Chlamydomonas reinhardtii IFT81 (Intraflagellar transport protein 81) [Q68RJ5]

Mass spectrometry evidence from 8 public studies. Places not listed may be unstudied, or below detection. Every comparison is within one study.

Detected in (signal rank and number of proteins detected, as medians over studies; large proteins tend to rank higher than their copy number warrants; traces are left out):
  cultured cells | rank 1700 of 3500 (6 studies, 1400 to 3000)

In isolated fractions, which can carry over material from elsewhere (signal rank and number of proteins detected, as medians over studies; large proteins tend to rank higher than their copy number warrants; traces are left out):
  flagella, membrane and matrix | rank 46 of 560 (1 study)
  cilia | rank 150 of 940 (1 study)